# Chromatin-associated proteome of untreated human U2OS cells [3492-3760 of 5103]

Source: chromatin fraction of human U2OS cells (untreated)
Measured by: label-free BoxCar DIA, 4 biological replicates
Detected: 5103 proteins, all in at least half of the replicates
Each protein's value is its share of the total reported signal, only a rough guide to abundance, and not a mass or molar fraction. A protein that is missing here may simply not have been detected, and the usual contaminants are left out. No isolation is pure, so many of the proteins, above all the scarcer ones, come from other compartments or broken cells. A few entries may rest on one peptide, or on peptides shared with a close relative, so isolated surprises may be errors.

| gene name | accession | protein | abundance (ppm) | found in |
| --- | --- | --- | --- | --- |
| TXNRD1 | Q16881 | Thioredoxin reductase 1, cytoplasmic | 12 | 4/4 |
| NRDE2 | Q9H7Z3 | Nuclear exosome regulator NRDE2 | 12 | 4/4 |
| CROT | Q9UKG9 | Peroxisomal carnitine O-octanoyltransferase | 12 | 4/4 |
| RELA | Q04206 | Transcription factor p65 | 12 | 4/4 |
| PUS1 | Q9Y606 | Pseudouridylate synthase 1 homolog | 12 | 4/4 |
| UBE2G2 | P60604 | Ubiquitin-conjugating enzyme E2 G2 | 12 | 4/4 |
| GHITM | Q9H3K2 | Growth hormone-inducible transmembrane protein | 12 | 3/4 |
| HJURP | Q8NCD3 | Holliday junction recognition protein | 12 | 4/4 |
| PGAM1 | P18669 | Phosphoglycerate mutase 1 | 12 | 4/4 |
| PHF20 | Q9BVI0 | PHD finger protein 20 | 12 | 4/4 |
| ITGB5 | P18084 | Integrin beta-5 | 12 | 4/4 |
| MAPK4 | P31152 | Mitogen-activated protein kinase 4 | 12 | 4/4 |
| E2F6 | O75461 | Transcription factor E2F6 | 12 | 4/4 |
| GGCX | P38435 | Vitamin K-dependent gamma-carboxylase | 12 | 4/4 |
| CDCA7L | Q96GN5 | Cell division cycle-associated 7-like protein | 12 | 4/4 |
| ING1 | Q9UK53 | Inhibitor of growth protein 1 | 12 | 4/4 |
| TMEM126A | Q9H061 | Transmembrane protein 126A | 12 | 4/4 |
| SGF29 | Q96ES7 | SAGA-associated factor 29 | 12 | 4/4 |
| PKN1/PKN2 | Q16512 | Serine/threonine-protein kinase N1 | 12 | 4/4 |
| TCAF1 | Q9Y4C2 | TRPM8 channel-associated factor 1 | 12 | 4/4 |
| SHOC2 | Q9UQ13 | Leucine-rich repeat protein SHOC-2 | 12 | 4/4 |
| SNX1 | Q13596 | Sorting nexin-1 | 12 | 4/4 |
| MTG1 | Q9BT17 | Mitochondrial ribosome-associated GTPase 1 | 12 | 4/4 |
| RLIM | Q9NVW2 | E3 ubiquitin-protein ligase RLIM | 12 | 4/4 |
| CNOT10 | Q9H9A5 | CCR4-NOT transcription complex subunit 10 | 12 | 4/4 |
| TDP1 | Q9NUW8 | Tyrosyl-DNA phosphodiesterase 1 | 12 | 4/4 |
| MSI1/MSI2 | O43347 | RNA-binding protein Musashi homolog 1 | 12 | 4/4 |
| ZC3H7A | Q8IWR0 | Zinc finger CCCH domain-containing protein 7A | 12 | 4/4 |
| FNBP1 | Q96RU3 | Formin-binding protein 1 | 12 | 4/4 |
| ZBTB4 | Q9P1Z0 | Zinc finger and BTB domain-containing protein 4 | 12 | 4/4 |
| TRIM11 | Q96F44 | E3 ubiquitin-protein ligase TRIM11 | 12 | 4/4 |
| APLF | Q8IW19 | Aprataxin and PNK-like factor | 12 | 4/4 |
| ILKAP | Q9H0C8 | Integrin-linked kinase-associated serine/threonine phosphatase 2C | 12 | 3/4 |
| FAM83D | Q9H4H8 | Protein FAM83D | 12 | 4/4 |
| GBF1 | Q92538 | Golgi-specific brefeldin A-resistance guanine nucleotide exchange factor 1 | 12 | 4/4 |
| MLLT6 | P55198 | Protein AF-17 | 12 | 4/4 |
| MTM1 | Q13496 | Myotubularin | 12 | 4/4 |
| RPL39/RPL39P5 | P62891 | Large ribosomal subunit protein eL39 | 12 | 4/4 |
| FSD1 | Q9BTV5 | Fibronectin type III and SPRY domain-containing protein 1 | 12 | 4/4 |
| DIABLO | Q9NR28 | Diablo IAP-binding mitochondrial protein | 12 | 4/4 |
| TBC1D10A | Q9BXI6 | TBC1 domain family member 10A | 12 | 4/4 |
| RDH11 | Q8TC12 | Retinol dehydrogenase 11 | 12 | 4/4 |
| SUCLA2 | Q9P2R7 | Succinate--CoA ligase [ADP-forming] subunit beta, mitochondrial | 12 | 4/4 |
| MRPS15 | P82914 | Small ribosomal subunit protein uS15m | 12 | 4/4 |
| NAF1 | Q96HR8 | H/ACA ribonucleoprotein complex non-core subunit NAF1 | 12 | 4/4 |
| EIPR1 | Q53HC9 | EARP and GARP complex-interacting protein 1 | 12 | 4/4 |
| TMED1 | Q13445 | Transmembrane emp24 domain-containing protein 1 | 12 | 4/4 |
| PHC2 | Q8IXK0 | Polyhomeotic-like protein 2 | 12 | 4/4 |
| HMGCS1 | Q01581 | Hydroxymethylglutaryl-CoA synthase, cytoplasmic | 12 | 4/4 |
| RPL36A | P83881 | Large ribosomal subunit protein eL42 | 12 | 4/4 |
| USE1 | Q9NZ43 | Vesicle transport protein USE1 | 12 | 4/4 |
| EIF2A | Q9BY44 | Eukaryotic translation initiation factor 2A | 12 | 4/4 |
| CDIPT | O14735 | CDP-diacylglycerol--inositol 3-phosphatidyltransferase | 12 | 4/4 |
| EHBP1L1 | Q8N3D4 | EH domain-binding protein 1-like protein 1 | 12 | 4/4 |
| PI4K2A | Q9BTU6 | Phosphatidylinositol 4-kinase type 2-alpha | 12 | 4/4 |
| ARMCX3 | Q9UH62 | Armadillo repeat-containing X-linked protein 3 | 11 | 4/4 |
| GTPBP6 | O43824 | Putative GTP-binding protein 6 | 11 | 4/4 |
| LTBP4 | Q8N2S1 | Latent-transforming growth factor beta-binding protein 4 | 11 | 4/4 |
| AMIGO2 | Q86SJ2 | Amphoterin-induced protein 2 | 11 | 4/4 |
| CHTOP | Q9Y3Y2 | Chromatin target of PRMT1 protein | 11 | 4/4 |
| AP3B1 | O00203 | AP-3 complex subunit beta-1 | 11 | 4/4 |
| KANSL3 | Q9P2N6 | KAT8 regulatory NSL complex subunit 3 | 11 | 4/4 |
| CCDC77 | Q9BR77 | Coiled-coil domain-containing protein 77 | 11 | 4/4 |
| HASPIN | Q8TF76 | Serine/threonine-protein kinase haspin | 11 | 4/4 |
| NUDT8 | Q8WV74 | Mitochondrial coenzyme A diphosphatase NUDT8 | 11 | 4/4 |
| MTARC1/MTARC2 | Q5VT66 | Mitochondrial amidoxime-reducing component 1 | 11 | 4/4 |
| LIMD1 | Q9UGP4 | LIM domain-containing protein 1 | 11 | 4/4 |
| WWP1 | Q9H0M0 | NEDD4-like E3 ubiquitin-protein ligase WWP1 | 11 | 4/4 |
| ROBO1 | Q9Y6N7 | Roundabout homolog 1 | 11 | 4/4 |
| BACC1 | Q8IXM2 | BPTF-associated chromatin complex component 1 | 11 | 4/4 |
| BANP | Q8N9N5 | Protein BANP | 11 | 4/4 |
| PIP4P1 | Q86T03 | Type 1 phosphatidylinositol 4,5-bisphosphate 4-phosphatase | 11 | 4/4 |
| SPTLC1 | O15269 | Serine palmitoyltransferase 1 | 11 | 4/4 |
| EOGT | Q5NDL2 | EGF domain-specific O-linked N-acetylglucosamine transferase | 11 | 4/4 |
| SEC62 | Q99442 | Translocation protein SEC62 | 11 | 4/4 |
| GTF2A2 | P52657 | Transcription initiation factor IIA subunit 2 | 11 | 4/4 |
| TMA16 | Q96EY4 | Translation machinery-associated protein 16 | 11 | 3/4 |
| PRKAR1A | P10644 | cAMP-dependent protein kinase type I-alpha regulatory subunit | 11 | 4/4 |
| PDP1 | Q9P0J1 | [Pyruvate dehydrogenase [acetyl-transferring]]-phosphatase 1, mitochondrial | 11 | 4/4 |
| NT5C2 | P49902 | Cytosolic purine 5'-nucleotidase | 11 | 4/4 |
| APPL2 | Q8NEU8 | DCC-interacting protein 13-beta | 11 | 3/4 |
| USP14 | P54578 | Ubiquitin carboxyl-terminal hydrolase 14 | 11 | 4/4 |
| SHROOM2 | Q13796 | Protein Shroom2 | 11 | 4/4 |
| NOM1 | Q5C9Z4 | Nucleolar MIF4G domain-containing protein 1 | 11 | 4/4 |
| SRP9 | P49458 | Signal recognition particle 9 kDa protein | 11 | 4/4 |
| GSTZ1 | O43708 | Maleylacetoacetate isomerase | 11 | 4/4 |
| NUCB2 | P80303 | Nucleobindin-2 | 11 | 4/4 |
| TMEM167A | Q8TBQ9 | Protein kish-A | 11 | 4/4 |
| PDZD8 | Q8NEN9 | PDZ domain-containing protein 8 | 11 | 4/4 |
| COQ8B | Q96D53 | Atypical kinase COQ8B, mitochondrial | 11 | 4/4 |
| NLN | Q9BYT8 | Neurolysin, mitochondrial | 11 | 4/4 |
| GFOD2 | Q3B7J2 | Glucose-fructose oxidoreductase domain-containing protein 2 | 11 | 4/4 |
| CASKIN2/LSM7 | Q8WXE0 | Caskin-2 | 11 | 4/4 |
| CTSL | P07711 | Procathepsin L | 11 | 4/4 |
| PCMT1 | P22061 | Protein-L-isoaspartate(D-aspartate) O-methyltransferase | 11 | 4/4 |
| C11orf68 | Q9H3H3 | UPF0696 protein C11orf68 | 11 | 4/4 |
| CCM2 | Q9BSQ5 | Cerebral cavernous malformations 2 protein | 11 | 4/4 |
| CTC1 | Q2NKJ3 | CST complex subunit CTC1 | 11 | 4/4 |
| TRAF7 | Q6Q0C0 | E3 ubiquitin-protein ligase TRAF7 | 11 | 4/4 |
| MAN1B1 | Q9UKM7 | Endoplasmic reticulum mannosyl-oligosaccharide 1,2-alpha-mannosidase | 11 | 4/4 |
| ZCCHC3 | Q9NUD5 | Zinc finger CCHC domain-containing protein 3 | 11 | 4/4 |
| INPPL1 | O15357 | Phosphatidylinositol 3,4,5-trisphosphate 5-phosphatase 2 | 11 | 4/4 |
| BMAL1 | O00327 | Basic helix-loop-helix ARNT-like protein 1 | 11 | 4/4 |
| WASHC3 | Q9Y3C0 | WASH complex subunit 3 | 11 | 4/4 |
| WASF1 | Q92558 | Actin-binding protein WASF1 | 11 | 4/4 |
| ZBTB21 | Q9ULJ3 | Zinc finger and BTB domain-containing protein 21 | 11 | 4/4 |
| NFATC1 | O95644 | Nuclear factor of activated T-cells, cytoplasmic 1 | 11 | 4/4 |
| DOCK5 | Q9H7D0 | Dedicator of cytokinesis protein 5 | 11 | 4/4 |
| WRNIP1 | Q96S55 | ATPase WRNIP1 | 11 | 3/4 |
| DCUN1D5 | Q9BTE7 | DCN1-like protein 5 | 11 | 4/4 |
| ARHGEF17 | Q96PE2 | Rho guanine nucleotide exchange factor 17 | 11 | 4/4 |
| BZW1 | Q7L1Q6 | eIF5-mimic protein 2 | 11 | 4/4 |
| TARBP2 | Q15633 | RISC-loading complex subunit TARBP2 | 11 | 4/4 |
| TRAF6 | Q9Y4K3 | TNF receptor-associated factor 6 | 11 | 4/4 |
| CCDC85B | Q15834 | Coiled-coil domain-containing protein 85B | 11 | 4/4 |
| ARHGAP11A | Q6P4F7 | Rho GTPase-activating protein 11A | 11 | 4/4 |
| FOSL2 | P15408 | Fos-related antigen 2 | 11 | 4/4 |
| MIER2 | Q8N344 | Mesoderm induction early response protein 2 | 11 | 4/4 |
| CAT | P04040 | Catalase | 11 | 4/4 |
| PPP2R2A | P63151 | Serine/threonine-protein phosphatase 2A 55 kDa regulatory subunit B alpha isoform | 11 | 4/4 |
| ZW10 | O43264 | Centromere/kinetochore protein zw10 homolog | 11 | 4/4 |
| DAG1 | Q14118 | Dystroglycan 1 | 11 | 4/4 |
| VPS26B | Q4G0F5 | Vacuolar protein sorting-associated protein 26B | 11 | 4/4 |
| DPY19L1 | A0A1B0GW05 | Isoform of Q2PZI1, Probable C-mannosyltransferase DPY19L1 | 11 | 4/4 |
| ISG20L2 | Q9H9L3 | Interferon-stimulated 20 kDa exonuclease-like 2 | 11 | 4/4 |
| TTF1 | Q15361 | Transcription termination factor 1 | 11 | 4/4 |
| POC1A | Q8NBT0 | POC1 centriolar protein homolog A | 11 | 4/4 |
| PSTPIP2 | Q9H939 | Proline-serine-threonine phosphatase-interacting protein 2 | 11 | 4/4 |
| PHF12 | Q96QT6 | PHD finger protein 12 | 11 | 4/4 |
| GHDC | Q8N2G8 | GH3 domain-containing protein | 11 | 4/4 |
| TADA3 | O75528 | Transcriptional adapter 3 | 11 | 4/4 |
| OSBPL10 | Q9BXB5 | Oxysterol-binding protein-related protein 10 | 11 | 4/4 |
| MCL1 | Q07820 | Induced myeloid leukemia cell differentiation protein Mcl-1 | 11 | 4/4 |
| MCMBP | Q9BTE3 | Mini-chromosome maintenance complex-binding protein | 11 | 4/4 |
| DPYSL3 | Q14195 | Dihydropyrimidinase-related protein 3 | 11 | 4/4 |
| METTL16 | Q86W50 | RNA N(6)-adenosine-methyltransferase METTL16 | 11 | 4/4 |
| CARMIL1 | Q5VZK9 | F-actin-uncapping protein LRRC16A | 11 | 4/4 |
| ZKSCAN8 | Q15776 | Zinc finger protein with KRAB and SCAN domains 8 | 11 | 4/4 |
| UBE2V1/UBE2V2 | Q13404 | Ubiquitin-conjugating enzyme E2 variant 1 | 11 | 4/4 |
| OSGEP | Q9NPF4 | tRNA N6-adenosine threonylcarbamoyltransferase | 11 | 4/4 |
| TGFB1 | P01137 | Transforming growth factor beta-1 proprotein | 11 | 4/4 |
| FAT1 | Q14517 | Protocadherin Fat 1 | 11 | 4/4 |
| URI1 | O94763 | Unconventional prefoldin RPB5 interactor 1 | 11 | 4/4 |
| LAMB1 | P07942 | Laminin subunit beta-1 | 11 | 4/4 |
| SRM | P19623 | Spermidine synthase | 11 | 4/4 |
| HPF1 | Q9NWY4 | Histone PARylation factor 1 | 11 | 4/4 |
| EMC8 | O43402 | ER membrane protein complex subunit 8 | 11 | 4/4 |
| CLK2 | P49760 | Dual specificity protein kinase CLK2 | 11 | 4/4 |
| SORBS2 | O94875 | Sorbin and SH3 domain-containing protein 2 | 11 | 4/4 |
| CNDP2 | Q96KP4 | Cytosolic non-specific dipeptidase | 11 | 4/4 |
| ARHGAP28 | Q9P2N2 | Rho GTPase-activating protein 28 | 11 | 4/4 |
| CEP120 | Q8N960 | Centrosomal protein of 120 kDa | 11 | 4/4 |
| PRRC2B | Q5JSZ5 | Protein PRRC2B | 11 | 4/4 |
| KDM5C/KDM5B | P41229 | Lysine-specific demethylase 5C | 10 | 4/4 |
| PDCD6IP | Q8WUM4 | Programmed cell death 6-interacting protein | 10 | 4/4 |
| AASDHPPT | Q9NRN7 | L-aminoadipate-semialdehyde dehydrogenase-phosphopantetheinyl transferase | 10 | 4/4 |
| ZWINT | O95229 | Outer kinetochore KNL1 complex subunit ZWINT | 10 | 4/4 |
| TCOF1 | Q13428 | Treacle protein | 10 | 4/4 |
| PIN1 | Q13526 | Peptidyl-prolyl cis-trans isomerase NIMA-interacting 1 | 10 | 4/4 |
| DYRK1A | Q13627 | Dual specificity tyrosine-phosphorylation-regulated kinase 1A | 10 | 4/4 |
| INO80D | Q53TQ3 | INO80 complex subunit D | 10 | 4/4 |
| SDC2 | P34741 | Syndecan-2 | 10 | 4/4 |
| AGO1 | Q9UL18 | Protein argonaute-1 | 10 | 4/4 |
| ZFYVE21 | Q9BQ24 | Zinc finger FYVE domain-containing protein 21 | 10 | 3/4 |
| NPTN | Q9Y639 | Neuroplastin | 10 | 3/4 |
| TRIM27 | P14373 | Zinc finger protein RFP | 10 | 4/4 |
| SELENOS | Q9BQE4 | Selenoprotein S | 10 | 4/4 |
| MYCBP2 | O75592 | E3 ubiquitin-protein ligase MYCBP2 | 10 | 4/4 |
| BUB1 | O43683 | Mitotic checkpoint serine/threonine-protein kinase BUB1 | 10 | 4/4 |
| SPINDOC | Q9BUA3 | Spindlin interactor and repressor of chromatin-binding protein | 10 | 4/4 |
| TP53 | P04637 | Cellular tumor antigen p53 | 10 | 4/4 |
| TFDP1 | Q14186 | Transcription factor Dp-1 | 10 | 4/4 |
| ABLIM2 | Q6H8Q1 | Actin-binding LIM protein 2 | 10 | 4/4 |
| PAK4 | O96013 | Serine/threonine-protein kinase PAK 4 | 10 | 3/4 |
| KPNA7 | A9QM74 | Importin subunit alpha-8 | 10 | 3/4 |
| PLCH1 | Q4KWH8 | 1-phosphatidylinositol 4,5-bisphosphate phosphodiesterase eta-1 | 10 | 4/4 |
| RNGTT | O60942 | mRNA-capping enzyme | 10 | 4/4 |
| TANC2 | Q9HCD6 | Protein TANC2 | 10 | 4/4 |
| TSPAN9 | O75954 | Tetraspanin-9 | 10 | 4/4 |
| RAB8A | P61006 | Ras-related protein Rab-8A | 10 | 4/4 |
| WARS1 | P23381 | Tryptophan--tRNA ligase, cytoplasmic | 10 | 4/4 |
| ALKBH2 | Q6NS38 | DNA oxidative demethylase ALKBH2 | 10 | 4/4 |
| MIA3 | Q5JRA6 | Transport and Golgi organization protein 1 homolog | 10 | 4/4 |
| GMPS | P49915 | GMP synthase [glutamine-hydrolyzing] | 10 | 4/4 |
| MRPL2 | Q5T653 | Large ribosomal subunit protein uL2m | 10 | 4/4 |
| PTPMT1 | Q8WUK0 | Phosphatidylglycerophosphatase and protein-tyrosine phosphatase 1 | 10 | 4/4 |
| CHORDC1 | Q9UHD1 | Cysteine and histidine-rich domain-containing protein 1 | 10 | 4/4 |
| GSN | P06396 | Gelsolin | 10 | 4/4 |
| LAMC2 | Q13753 | Laminin subunit gamma-2 | 10 | 4/4 |
| CHRAC1 | Q9NRG0 | Chromatin accessibility complex protein 1 | 10 | 3/4 |
| SAGE1 | Q9NXZ1 | Sarcoma antigen 1 | 10 | 4/4 |
| MEIS1/MEIS3 | O00470 | Homeobox protein Meis1 | 10 | 3/4 |
| HOMER1 | Q86YM7 | Homer protein homolog 1 | 10 | 4/4 |
| CENPW | Q5EE01 | Centromere protein W | 10 | 4/4 |
| QDPR | P09417 | Dihydropteridine reductase | 10 | 4/4 |
| DNAJC1 | Q96KC8 | DnaJ homolog subfamily C member 1 | 10 | 4/4 |
| GABPB1 | Q06547 | GA-binding protein subunit beta-1 | 10 | 4/4 |
| AFG2B | Q9BVQ7 | ATPase family gene 2 protein homolog B | 10 | 4/4 |
| MYO19 | Q96H55 | Unconventional myosin-XIX | 10 | 4/4 |
| IFI16 | Q16666 | Gamma-interferon-inducible protein 16 | 10 | 4/4 |
| TRMT61B | Q9BVS5 | tRNA (adenine(58)-N(1))-methyltransferase, mitochondrial | 10 | 4/4 |
| SBNO1 | A3KN83 | Protein strawberry notch homolog 1 | 10 | 4/4 |
| ORMDL2/ORMDL3/ORMDL1 | Q53FV1 | ORM1-like protein 2 | 10 | 4/4 |
| MSL3 | Q8N5Y2 | MSL complex subunit 3 | 10 | 4/4 |
| NECAB2 | Q7Z6G3 | N-terminal EF-hand calcium-binding protein 2 | 10 | 4/4 |
| PMS2 | P54278 | Mismatch repair endonuclease PMS2 | 10 | 4/4 |
| PALM | O75781 | Paralemmin-1 | 10 | 4/4 |
| LTV1 | Q96GA3 | Protein LTV1 homolog | 10 | 4/4 |
| ANP32E | Q9BTT0 | Acidic leucine-rich nuclear phosphoprotein 32 family member E | 10 | 4/4 |
| B4GALT7 | Q9UBV7 | Beta-1,4-galactosyltransferase 7 | 10 | 4/4 |
| MRPS16 | Q9Y3D3 | Small ribosomal subunit protein bS16m | 10 | 4/4 |
| VPS18 | Q9P253 | Vacuolar protein sorting-associated protein 18 homolog | 10 | 4/4 |
| SDC1 | P18827 | Syndecan-1 | 10 | 4/4 |
| FMNL3 | Q8IVF7 | Formin-like protein 3 | 9.9 | 4/4 |
| PGK1 | P00558 | Phosphoglycerate kinase 1 | 9.9 | 4/4 |
| PTPRM | P28827 | Receptor-type tyrosine-protein phosphatase mu | 9.9 | 4/4 |
| SLC27A1 | Q6PCB7 | Long-chain fatty acid transport protein 1 | 9.9 | 4/4 |
| ELOF1 | P60002 | Transcription elongation factor 1 homolog | 9.9 | 4/4 |
| ATIC | P31939 | Bifunctional purine biosynthesis protein ATIC | 9.9 | 4/4 |
| ERGIC3 | Q9Y282 | Endoplasmic reticulum-Golgi intermediate compartment protein 3 | 9.9 | 4/4 |
| COMMD5 | Q9GZQ3 | COMM domain-containing protein 5 | 9.9 | 4/4 |
| HEXA | P06865 | Beta-hexosaminidase subunit alpha | 9.9 | 4/4 |
| SNX17 | Q15036 | Sorting nexin-17 | 9.9 | 4/4 |
| DYNLT3 | P51808 | Dynein light chain Tctex-type 3 | 9.8 | 3/4 |
| MINK1 | Q8N4C8 | Misshapen-like kinase 1 | 9.8 | 4/4 |
| LRRC8E | Q6NSJ5 | Volume-regulated anion channel subunit LRRC8E | 9.8 | 4/4 |
| RNF220 | Q5VTB9 | E3 ubiquitin-protein ligase RNF220 | 9.8 | 4/4 |
| EPHB4 | P54760 | Ephrin type-B receptor 4 | 9.8 | 4/4 |
| MITF | O75030 | Microphthalmia-associated transcription factor | 9.8 | 4/4 |
| EME1 | Q96AY2 | Structure-specific endonuclease subunit EME1 | 9.8 | 4/4 |
| NOP16 | Q9Y3C1 | Nucleolar protein 16 | 9.8 | 3/4 |
| ACSF3 | Q4G176 | Malonate--CoA ligase ACSF3, mitochondrial | 9.8 | 4/4 |
| STX7 | O15400 | Syntaxin-7 | 9.8 | 4/4 |
| EIF2B5 | Q13144 | Translation initiation factor eIF2B subunit epsilon | 9.8 | 4/4 |
| PARVG | Q9HBI0 | Gamma-parvin | 9.8 | 4/4 |
| MAN2A2/MAN2A1 | P49641 | Alpha-mannosidase 2x | 9.8 | 4/4 |
| UTP11 | Q9Y3A2 | Probable U3 small nucleolar RNA-associated protein 11 | 9.8 | 4/4 |
| CD40 | P25942 | Tumor necrosis factor receptor superfamily member 5 | 9.8 | 4/4 |
| TRAPPC4 | Q9Y296 | Trafficking protein particle complex subunit 4 | 9.7 | 4/4 |
| CUEDC1 | Q9NWM3 | CUE domain-containing protein 1 | 9.7 | 3/4 |
| EFL1 | Q7Z2Z2 | Elongation factor-like GTPase 1 | 9.7 | 4/4 |
| SLFN12 | Q8IYM2 | Ribonuclease SLFN12 | 9.7 | 4/4 |
| MYO18B | Q8IUG5 | Unconventional myosin-XVIIIb | 9.7 | 4/4 |
| SIX4 | Q9UIU6 | Homeobox protein SIX4 | 9.7 | 4/4 |
| FANCB | Q8NB91 | Fanconi anemia group B protein | 9.7 | 4/4 |
| MED11 | Q9P086 | Mediator of RNA polymerase II transcription subunit 11 | 9.7 | 4/4 |
| RRAGB/RRAGA | Q5VZM2 | Ras-related GTP-binding protein B | 9.7 | 3/4 |
| RAB23 | Q9ULC3 | Ras-related protein Rab-23 | 9.7 | 2/4 |
| UBXN7 | O94888 | UBX domain-containing protein 7 | 9.6 | 3/4 |
| CRYZ | Q08257 | Quinone oxidoreductase | 9.6 | 4/4 |
| ATP6AP2 | O75787 | Renin receptor | 9.6 | 3/4 |
| RANBP9 | Q96S59 | Ran-binding protein 9 | 9.6 | 4/4 |
| CAP2/CAP1 | P40123 | Adenylyl cyclase-associated protein 2 | 9.6 | 4/4 |
| GTF2H1 | P32780 | General transcription factor IIH subunit 1 | 9.6 | 4/4 |
| AMZ2 | Q86W34 | Archaemetzincin-2 | 9.6 | 4/4 |
| SSU72 | Q9NP77 | RNA polymerase II subunit A C-terminal domain phosphatase SSU72 | 9.6 | 4/4 |
| AP3D1 | O14617 | AP-3 complex subunit delta-1 | 9.6 | 4/4 |
| COL6A1 | P12109 | Collagen alpha-1(VI) chain | 9.6 | 4/4 |
| MRM2 | Q9UI43 | rRNA methyltransferase 2, mitochondrial | 9.6 | 4/4 |
| CEP55 | Q53EZ4 | Centrosomal protein of 55 kDa | 9.6 | 4/4 |
| SGO2 | Q562F6 | Shugoshin 2 | 9.6 | 4/4 |
| SHKBP1 | Q8TBC3 | SH3KBP1-binding protein 1 | 9.6 | 4/4 |
| ESYT2 | A0FGR8 | Extended synaptotagmin-2 | 9.6 | 4/4 |
| ENY2 | Q9NPA8 | Transcription and mRNA export factor ENY2 | 9.5 | 3/4 |
| KMT5B | Q4FZB7 | Histone-lysine N-methyltransferase KMT5B | 9.5 | 4/4 |
| MFN1 | Q8IWA4 | Mitofusin-1 | 9.5 | 4/4 |
| PTGFRN | Q9P2B2 | Prostaglandin F2 receptor negative regulator | 9.5 | 4/4 |
| ZMYM1 | Q5SVZ6 | Zinc finger MYM-type protein 1 | 9.5 | 4/4 |
| CAMKV | Q8NCB2 | CaM kinase-like vesicle-associated protein | 9.5 | 4/4 |